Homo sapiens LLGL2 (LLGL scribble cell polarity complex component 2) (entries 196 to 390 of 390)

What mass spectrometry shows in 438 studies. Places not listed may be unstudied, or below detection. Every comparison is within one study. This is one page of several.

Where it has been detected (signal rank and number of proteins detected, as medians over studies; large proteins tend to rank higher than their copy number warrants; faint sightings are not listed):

• Huh7 cells [rank 4000 of 7400 (7 studies, 1800 to 6600)]
• SW1990 cells [rank 3900 of 7000 (1 study)]
• A549-ACE2 cells (Homo sapiens with Severe acute respiratory syndrome coronavirus 2) [rank 3600 of 6000 (2 studies, 3300 to 3900)]
• Flp-In T-REx 293 cells [rank 4300 of 8300 (1 study)]
• 1321N1 cells [rank 4900 of 11000 (1 study)]
• VL-17A cells [rank 3700 of 6100 (1 study)]
• stem cell-derived islets [rank 3300 of 4700 (1 study)]
• COR-L24 cells [rank 4500 of 8500 (1 study)]
• foreskin fibroblasts [rank 4600 of 9000 (1 study)]
• 2-cell embryo [rank 3800 of 6100 (1 study)]
• RKO cells [rank 4100 of 7100 (2 studies, 3500 to 4800)]
• pancreatic cancer cells [rank 4200 of 7000 (2 studies, 4100 to 4300)]
• OV81.2 cells [rank 4200 of 7200 (1 study)]
• lentoid bodies [rank 4700 of 8700 (1 study)]
• A375 cells [rank 4700 of 9000 (1 study)]
• A-498 cells [rank 4300 of 7400 (1 study)]
• HAP1 cells [rank 4300 of 7200 (7 studies, 3200 to 5800)]
• KBM-7 cells [rank 4400 of 7500 (1 study)]
• lung tumor [rank 4200 of 6800 (2 studies, 3600 to 4800)]
• SK-MEL-28 cells [rank 5300 of 11000 (1 study)]
• OECM-1 cells [rank 4400 of 6700 (1 study)]
• PANC-1 cells [rank 4700 of 7500 (2 studies, 3700 to 5600)]
• PSN1 cells [rank 5100 of 8900 (1 study)]
• K562 cells [rank 4900 of 8100 (3 studies, 4400 to 5200)]
• MIA PaCa-2 cells [rank 5100 of 8600 (1 study)]
• white matter [rank 4600 of 6900 (1 study)]
• ARPE-19 cells [rank 5200 of 8300 (1 study)]
• iPSC-derived retinal pigment epithelium [rank 5000 of 7600 (1 study)]
• medulloblastoma [rank 5100 of 7700 (2 studies, 4400 to 5700)]
• HEK293T cells [rank 5300 of 8500 (5 studies, 3600 to 6400)]
• HMC3 cells [rank 5300 of 8200 (1 study)]
• JJN-3 cells [rank 5500 of 8400 (1 study)]
• SEM cells [rank 5400 of 8100 (1 study)]
• NALM-6 cells [rank 5500 of 8100 (1 study)]
• HEK293 Flp-In cells [rank 5600 of 8400 (1 study)]
• U2OS cells [rank 5800 of 8700 (1 study)]
• T-REx-293 cells [rank 6000 of 8900 (1 study)]
• head and neck squamous cell carcinoma tumor [rank 6400 of 9200 (1 study)]

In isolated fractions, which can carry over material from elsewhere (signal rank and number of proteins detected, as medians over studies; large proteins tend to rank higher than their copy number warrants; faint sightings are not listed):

• MCF7 cells, membrane and organelle fraction [rank 270 of 1800 (1 study)]
• MCF-7 cells, extracellular vesicles [rank 300 of 2100 (3 studies, 140 to 390)]
• SK-BR-3 cells, membranes [rank 350 of 2500 (1 study)]
• PANC-1 cells, extracellular vesicles [rank 400 of 2500 (1 study)]
• HCT116 cells, membranes [rank 520 of 3800 (1 study)]
• COLO 205 cells, extracellular vesicles [rank 400 of 2100 (1 study)]
• SW480 cells, extracellular vesicles [rank 380 of 1600 (2 studies, 270 to 500)]
• A549 cells, early endosomes (Homo sapiens with Influenza A virus) [rank 880 of 7400 (1 study)]
• HT-29 cells, extracellular vesicles [rank 620 of 2300 (1 study)]
• Caco-2 cells, membranes [rank 790 of 2600 (1 study)]
• HCT116 cells, nucleus [rank 1100 of 4700 (1 study)]
• A549 cells, late endosomes (Homo sapiens with Influenza A virus) [rank 1800 of 7200 (1 study)]

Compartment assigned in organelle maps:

• plasma membrane (UniProt gives cytoplasm) [A549 cells]

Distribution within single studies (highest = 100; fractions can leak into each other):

• stomach cancer cell lines 100, large intestine cancer cell lines 88, endometrium cancer cell lines 73, biliary tract cancer cell lines 66, down to pleura cancer cell lines 17
• MCF7 cells 100, SK-BR-3 cells 63, HCC70 cells 44, LCC2 cells 42, down to BT-549 cells 27
• MCF7 cells 100, HCC1419 cells 45, T47D cells 43, HCC1143 cells 42, down to SUM149PT cells 28
• hepatocytes 100, Kupffer cells 5, liver sinusoidal endothelial cells 2
• induced pluripotent stem cells 100, embryoid bodies 50, foreskin fibroblasts 10
• HT-29 cells 100, induced pluripotent stem cells 71, RKO cells 35
• embryonic stem cells 100, embryoid bodies 90, foreskin fibroblasts 54
• embryoid bodies 100, embryonic stem cells 63, foreskin fibroblasts 45
• ALL-PO cells 100, SEM cells 84, RCH-ACV cells 79, NALM-6 cells 59, down to HPB-ALL cells 17
• KYSE-270 cells 100, SU.86.86 cells 92, TT cells 74, COR-L24 cells 33
• SK-BR-3 cells membranes 100, Caco-2 cells membranes 52, PNT2 cells membranes 12
• induced pluripotent stem cells 100, iPSC-derived endothelial cells 10
• CAL-33 cells 100, Jurkat cells 35, HEK293T cells 31, SK-N-AS cells 27
• HCT116 cells 100, HEK293T cells 15, U2OS cells 4, RPE1 cells 4
• PLC/PRF/5 cells 100, HepG2 cells 72, HuH-6 cells 63, Hep3B cells 39, down to HLF cells 2
• MCF7 cells 100, A431 cells 14, NCI-H2030 cells 5, K562 cells 4, down to NCI-H1975 cells 3
• HPAC cells 100, Panc 10.05 cells 81, AsPC-1 cells 51, SW1990 cells 25, down to MIA PaCa-2 cells 3
• MCF7 cells 100, HepG2 cells 63, HEK293 cells 49, A549 cells 29, down to U2OS cells 4
• PLC/PRF/5 cells 100, HepG2 cells 72, Huh-6 cells 64, Hep3B cells 39, down to HLF cells 2
• CaOV3 cells 100, NIH:OVCAR-3 cells 53, OVSAHO cells 49, IGROV1 cells 47, down to SK-OV-3 cells 17
• gastric tumor stroma 100, gastric tumor tissue immune cells 12, gastric tumor tissue 8
• fractions of DiFi cells: extracellular vesicles 100, heavy extracellular vesicles 4

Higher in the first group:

• human A549 lung adenocarcinoma cells; dexamethasone (1 µM, 48 h) vs untreated: 1.8× (n=4)
• differentiated epithelial cells of human colon organoids grown in vitro vs stem cells of human colon organoids grown in vitro; differentiated cells vs stem cells: 1.9× (n=3)
• cultured human cells (FamC set); Torin vs DMSO: 1.4× (n=4)
• cultured human cells; STM METTL3 inhibitor vs DMSO: 1.5× (n=4)
• embryoid bodies differentiated from human HS980 embryonic stem cells vs human HS980 embryonic stem cells; embryoid body differentiation vs undifferentiated stem cells: 1.6× (n=3)
• esophageal biopsies from humans; Barrett's esophagus vs normal esophagus: 2.5× (n=5)
• microdissected parenchymal regions of pancreas from pancreatic ductal adenocarcinoma patients; neoplastic parenchyma vs histologically healthy acinar parenchyma: 1.6× (n=9)
• patient-derived GNS166 glioma stem cells cultured as adherent neural stem cell cultures; 5 µM FRB44 vs untreated: 3.3× (n=4)
• patient-derived GNS166 glioma stem cells cultured as adherent neural stem cell cultures; 5 µM FRB56 vs untreated: 3.2× (n=4)
• human HEK293T cells; chronic heat stress 39 °C for 4 days vs 37 °C, Hsp90β knockout: 2× (n=3)
• hepatic progenitor cells (day 9 of differentiation) derived from human embryonic stem cells; HNF4A DNA-binding domain deletion vs wild type, at day 9: 1.8× (n=4)
• immature hepatocytes (day 16 of differentiation) derived from human embryonic stem cells; HNF4A DNA-binding domain deletion vs wild type, at day 16: 2.3× (n=4)
• induced hepatocytes differentiated from human iPSCs in culture vs human induced pluripotent stem cells; induced hepatocytes vs iPSCs, both control: 3.5× (n=5)
• human induced pluripotent stem cells 201B7 vs human dermal fibroblasts HDF1388 in culture; iPSC 201B7 vs parental dermal fibroblasts: 2.5× (n=3)
• human KOLF2.1J iPSCs differentiated into neurons in culture; day 3 of neuronal differentiation vs undifferentiated iPSCs: 8.6× (n=5)
• human KOLF2.1J iPSCs differentiated into neurons in culture; day 10 of neuronal differentiation vs undifferentiated iPSCs: 12× (n=5)
• human KOLF2.1J iPSCs differentiated into neurons in culture; day 14 of neuronal differentiation vs undifferentiated iPSCs: 8.2× (n=5)
• human KOLF2.1J iPSCs differentiated into neurons in culture; day 21 of neuronal differentiation vs undifferentiated iPSCs: 5× (n=5)
• human iPSC-derived (KOLF2.1J) neurons differentiated for 21 days; HSV-1 (MOI 1, 5 days) vs mock infection: 2× (n=3)
• human Ff-I01 iPSCs differentiated into hepatocyte-like cells in 2D culture; day 4 of differentiation vs day 0 iPSCs: 1.7× (n=2)
• human Ff-I01 iPSCs differentiated into hepatocyte-like cells in 2D culture; day 7 of differentiation vs day 0 iPSCs: 3.1× (n=3)
• human Ff-I01 iPSCs differentiated into hepatocyte-like cells in 2D culture; day 9 of differentiation vs day 0 iPSCs: 4.3× (n=3)
• human Ff-I01 iPSCs differentiated into hepatocyte-like cells in 2D culture; day 11 of differentiation vs day 0 iPSCs: 5.5× (n=3); this study has 3 more such comparisons
• iPSC-derived human kidney organoids, cellular fraction; day 18 vs day 14 of differentiation: 5× (n=3)
• human LNCaP cells grown in charcoal-stripped serum medium; 10 nM R1881 vs ethanol vehicle: 1.8× (n=3)
• human MCF7 breast cancer cells; STARD7 shRNA knockdown vs control shRNA: 2.2× (n=3)
• human MCF7 breast cancer cells; long-term estrogen-deprived (LTED) vs parental, both serum-starved and unstimulated: 1.5× (n=3)
• human MCF7 breast cancer cells; long-term estrogen-deprived (LTED) cells in their own estrogen-free medium vs parental cells in normal medium: 1.9× (n=3)
• human MCF7 breast cancer cells; long-term estrogen deprivation vs parental regular medium: 1.8× (n=3)
• human MDA-MB-231 breast cancer cells; palbociclib (7 days) vs DMSO, in serum-containing medium: 2.9× (n=2)
• human MDA-MB-231 breast cancer cells; palbociclib (7 days) vs DMSO, serum-free medium for the last 24 h: 1.9× (n=3)
• human MEG-01 megakaryoblastic cells; wild-type FLI1 overexpression vs empty vector: 1.8× (n=4)
• human NCI-H510 small cell lung cancer cells with doxycycline-inducible ONECUT2; ONECUT2 induction with doxycycline vs uninduced: 1.7× (n=4)
• human OCI-Ly8 diffuse large B cell lymphoma cells; DOT1L inhibitor plus EZH2 inhibitor vs DMSO: quantified only in Combination (n=4)
• human PANC-1 pancreatic cancer cells; RMC-7977 (24 h) vs DMSO: 1.8× (n=3)
• human PANC-1 pancreatic cancer cells; RMC-7977 (168 h) vs DMSO: 4.9× (n=3)
• human pancreatic ductal adenocarcinoma cells; sotorasib plus JWJ-01-306 vs sotorasib alone (5 days): 1.6× (n=3)
• pancreatic cells differentiated in vitro from human embryonic stem cell line HUES8; day 59 duct-like organoids vs day 13 pancreatic progenitors: 1.8× (n=3)
• human PC-3 prostate cancer cells; long-term zinc treatment vs untreated: 3× (n=3)
• human SH-SY5Y neuroblastoma cells; FT671 vs DMSO, undifferentiated: quantified only in Undiff FT671 (n=3)
• human naive pluripotent stem cells differentiated in 2D culture toward trophectoderm; 2% DMSO vs N2B27 medium without DMSO: 1.9×
• trophoblast organoids derived from human trophoblast stem cells; BAP1 overexpression vs control: 1.5× (n=3)

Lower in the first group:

• extracellular vesicles isolated from the interstitium of human colon tissue; colon tumour vs non-tumour mucosa: 2.1× (n=10)
• formalin-fixed paraffin-embedded tissue from colorectal cancer patients; primary colorectal cancer tumour vs normal colon tissue: 1.7× (n=16)
• colorectal carcinoma tissue vs colorectal adenoma tissue; colorectal cancer vs adenoma: 1.8× (n=30)
• colorectal adenocarcinoma tissue of colorectal cancer patients vs colonic mucosa of colorectal cancer patients; colorectal adenocarcinoma vs matched benign colonic mucosa: 1.9× (n=15)
• 10-week cortical organoids differentiated from human induced pluripotent stem cells vs human induced pluripotent stem cells (UCLiOO017-A-1 line); cortical organoids (IDMA medium) vs undifferentiated iPSCs: quantified only in iPSC (n=3)
• cultured human cells; FBL knockdown vs scrambled control, 48 h: 1.7× (n=3)
• cultured human cells; FBL knockdown vs scrambled control, 96 h: 1.7× (n=3)
• embryoid bodies differentiated from human hi12 iPSCs vs human hi12 induced pluripotent stem cells; embryoid bodies vs iPSCs: 1.9× (n=3)
• laser-microdissected epithelial cells from human fallopian tube lesions and high-grade serous carcinoma; STIL vs FOXJ1-negative epithelium: 1.7× (n=8)
• laser-microdissected epithelial cells from human fallopian tube lesions and high-grade serous carcinoma; invasive carcinoma vs FOXJ1-negative epithelium: 1.6× (n=6)
• human HCC827 lung adenocarcinoma cells; gefitinib-resistant HCC827/GR vs parental HCC827: 1.6× (n=3)
• human Huh7 hepatoma cells; MERS-CoV infection (24 h) vs mock: 1.3× (n=3)
• human hiPSC-derived Ngn2-induced neurons vs human hiPSCs; Ngn2-induced neurons (18 days) vs hiPSCs: 13× (n=2)
• H9 human embryonic stem cells differentiating into induced neurons by NGN2 induction; day 1 vs day 0 of neuronal differentiation: 1.5× (n=2)
• H9 human embryonic stem cells differentiating into induced neurons by NGN2 induction; day 2 vs day 0 of neuronal differentiation: 2× (n=2)
• H9 human embryonic stem cells differentiating into induced neurons by NGN2 induction; day 4 vs day 0 of neuronal differentiation: 3.8× (n=2)
• H9 human embryonic stem cells differentiating into induced neurons by NGN2 induction; day 6 vs day 0 of neuronal differentiation: 6.2× (n=2); this study has 3 more such comparisons
• human iPSC-derived cells carrying doxycycline-inducible NGN2, cultured feeder-free; day 7 of neuronal induction vs undifferentiated iPSCs: 5.7× (n=3)
• human iPSC-derived cells carrying doxycycline-inducible NGN2, cultured feeder-free; day 14 of neuronal induction vs undifferentiated iPSCs: 5.6× (n=3)
• intestinal biopsies (ileum or colon) from newly diagnosed, treatment-naive patients and healthy controls; Crohn's disease vs healthy control: 1.9× (n=67)
• human iPSC-derived endothelial cells vs human induced pluripotent stem cells; iPSC-derived endothelial cells (day 21) vs undifferentiated iPSCs: 9× (n=3)
• human induced pluripotent stem cells differentiated into keratinocytes in culture; passage 0 vs day 17 of differentiation: 2.9× (n=5)
• lysosomes isolated by Lyso-IP from human K562 CRISPRi cells (total lysosomal extract); ATP6V1E1 knockdown vs non-targeting control: 3× (n=3)
• human LNCaP prostate cancer cells vs human RWPE-1 benign prostate epithelial cells; LNCaP prostate cancer cells vs benign RWPE-1 cells, both in MEM: 4× (n=3)
• lung tissue of non-small cell lung cancer patients; lung tumor vs normal tumor-adjacent tissue: 2.2× (n=25)
• soluble protein fraction of human lung tissue; idiopathic pulmonary fibrosis vs non-ILD control: 4.2× (n=5)
• early-stage non-small cell lung cancer tumours; squamous cell carcinoma vs adenocarcinoma: 1.5× (n=32)
• human MCF-7 breast cancer cells FACS-sorted from 3D spheroids; co-culture with neural progenitor cells vs spheroids alone: 1.6× (n=4)
• mitochondria isolated from human MCF-7 cells; hypoxia (1% O2) vs normoxia: 2.1×
• human MHH-ES-1 Ewing sarcoma cells with doxycycline-inducible EWSR1-FLI1 shRNA; doxycycline-induced EWSR1-FLI1 knockdown vs untreated: 1.8× (n=3)
• human PANC-1 pancreatic carcinoma cells; vvDD-IL15 vaccinia virus infection vs mock: 1.4× (n=4)
• human PC3 prostate cancer cells vs human RWPE-1 benign prostate epithelial cells; PC3 prostate cancer cells vs benign RWPE-1 cells, both in MEM: 1.5× (n=3)
• human PSN1 pancreatic cancer cells; JNJ-64619178 plus indisulam (96 h) vs DMSO: 1.8× (n=8)
• human pluripotent stem cells differentiating into cerebral organoids; 8 days vs 0 min of differentiation: 1.9× (n=4)
• human UM-Chor1 chordoma cells expressing Cas9; TBXT-inhibiting DARPin D4 vs control DARPin E3_5, both with non-targeting sgRNA: 1.8× (n=3)
• human UM-Chor1 chordoma cells expressing Cas9; TBXT-inhibiting DARPin D4 vs control DARPin E3_5, both with IGFBP3 knockout: 1.7× (n=3)

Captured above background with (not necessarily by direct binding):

• streptavidin pull-downs from human 16HBE bronchial epithelial cells; CAR-BirA BioID vs control construct: quantified only in CAR-BirA (n=4)
• PhastID proximity-labeling streptavidin pull-downs from human A549 cells; wild-type KRAS PhastID pull-down vs no-bait control: quantified only in KRAS WT bait (n=3)
• PhastID proximity-labeling streptavidin pull-downs from human A549 cells; KRAS G12C PhastID pull-down vs no-bait control: quantified only in KRAS G12C bait (n=3)
• PhastID proximity-labeling streptavidin pull-downs from human A549 cells; KRAS G12D PhastID pull-down vs no-bait control: quantified only in KRAS G12D bait (n=3)
• PhastID proximity-labeling streptavidin pull-downs from human A549 cells; KRAS G12V PhastID pull-down vs no-bait control: quantified only in KRAS G12V bait (n=3)
• antibody pull-downs from live cultured human cells; 2E7 antibody pull-down vs control IgG pull-down, both with in situ crosslinking: quantified only in 2E7 crosslinked (n=2)
• BirA*-FLAG bait BioID streptavidin pull-downs from human Flp-In T-REx 293 cells; Kir2.1 wild-type BioID vs transmembrane control BioID: quantified only in Kir2.1 WT (n=3)

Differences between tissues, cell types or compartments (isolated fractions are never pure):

• Homo sapiens A549 cells; late vs early endosomes, infected without amphotericin B: 2.4× lower (n=3)
• archival FFPE triple-negative breast cancer tissue, laser-microdissected cellular neighborhoods; immune-enriched vs tumor-enriched cellular neighborhood: 3.1× lower (n=4)
• Homo sapiens CD4+ T cells; nucleus vs cytosol, resting cells: 2.5× higher (n=3)
• conditioned medium of human DiFi colorectal cancer cells; exomeres vs extracellular vesicle pellet, 2D culture: quantified only in EV pellet 2D (n=3)
• conditioned medium of human DiFi colorectal cancer cells; supermeres vs extracellular vesicle pellet, 2D culture: quantified only in EV pellet 2D (n=3)
• conditioned medium of human DiFi colorectal cancer cells grown in a 3D hollow-fiber bioreactor; heavy EVs vs small EVs: 11× lower (n=4)
• conditioned medium of human DiFi colorectal cancer cells grown in a 3D hollow-fiber bioreactor; non-vesicular fraction vs small EVs: quantified only in Small EVs (n=4)
• Homo sapiens; fibroblasts vs iPSCs: 10× lower (n=3)
• Homo sapiens; foreskin fibroblasts vs H9 embryonic stem cells: 1.8× lower (n=3)
• Homo sapiens; foreskin fibroblasts vs HS980 embryonic stem cells: 1.4× lower (n=3)
• Homo sapiens; tumor cell regions vs cancer-associated fibroblast regions: 13× lower (n=3)
• Homo sapiens; hepatic stellate cells vs hepatocytes: quantified only in Hepatocytes (n=3)
• Homo sapiens; HepG2 cells vs PH5CH hepatocytes: 3.9× higher (n=3)
• Homo sapiens; HT-29 cells vs iPSCs: 1.4× higher (n=3)
• Homo sapiens; HUVECs vs iPSCs: quantified only in iPSC (n=3)
• Homo sapiens; liver sinusoidal endothelial cells vs hepatocytes: 36× lower (n=3)
• Homo sapiens; MCF-7 vs HEK293 cells: 18× higher (n=3)
• human neural stem cells; nucleus vs cytosol: 1.5× higher (n=4)
• Homo sapiens; RKO cells vs iPSCs: 1.9× lower (n=3)
• human SW620 colorectal cancer cells; small extracellular vesicles vs cell lysate: 55× higher (n=3)
• human SW620 colorectal cancer cells; large extracellular vesicles vs cell lysate: 67× higher (n=3)
• human SW620 colorectal cancer cells; small membrane-bound remnants vs cell lysate: 22× higher (n=3)

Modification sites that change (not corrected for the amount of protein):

• K724 ubiquitylation (GlyGly on lysine) (Q6P1M3): left atrial appendage tissue of patients undergoing cardiac valve surgery; atrial fibrillation vs sinus rhythm: 2.1× lower (n=3)
• S1000 phosphorylation (Q6P1M3): human A549 cells; HBSS starvation (1 h) vs fed DMEM: 2.6× lower (n=6)
• S1000 phosphorylation (Q6P1M3): human NCI-H358 lung cancer cells; MRTX1257 (72 h) vs DMSO: 1.4× higher (n=4)
• S1000 phosphorylation (Q6P1M3): human HaCaT cells; 10% serum (10 min) vs untreated: 2.3× lower (n=4)
• S1000 phosphorylation (Q6P1M3): human ML-1 cells; 10% serum (10 min) vs untreated: 1.5× higher (n=4)
• S1000 phosphorylation (Q6P1M3): human SW837 colorectal cancer cells; MRTX1257 (24 h) vs DMSO: 1.3× higher (n=4)
• S680 phosphorylation (Q6P1M3): human PANC-1 pancreatic carcinoma cells; vvDD-IL2 vaccinia virus infection vs mock: 1.4× lower (n=4)
• S961 phosphorylation (Q6P1M3): human pluripotent stem cells differentiating into cerebral organoids; 8 days vs 0 min of differentiation: 1.6× lower (n=4)
• S961 phosphorylation (Q6P1M3): human SW-480 colorectal adenocarcinoma cells; LB-100 (4 µM, 12 h) vs untreated: 3.8× higher (n=4)
• S961 phosphorylation (Q6P1M3): human SW837 colorectal cancer cells; MRTX1257 (24 h) vs DMSO: 1.5× higher (n=4)
• S961 phosphorylation (Q6P1M3): human SW837 colorectal cancer cells; MRTX1257 (72 h) vs DMSO: 2.3× higher (n=4)
• S965 phosphorylation (Q6P1M3): human pluripotent stem cells differentiating into cerebral organoids; 4 days vs 0 min of differentiation: 1.4× lower (n=4)
• S965 phosphorylation (Q6P1M3): human pluripotent stem cells differentiating into cerebral organoids; 8 days vs 0 min of differentiation: 3.1× lower (n=4)
• S965 phosphorylation (Q6P1M3): human SW-480 colorectal adenocarcinoma cells; LB-100 (4 µM, 12 h) vs untreated: 2.5× higher (n=4)
• S965 phosphorylation (Q6P1M3): human SW837 colorectal cancer cells; MRTX1257 (72 h) vs DMSO: 2.7× higher (n=4)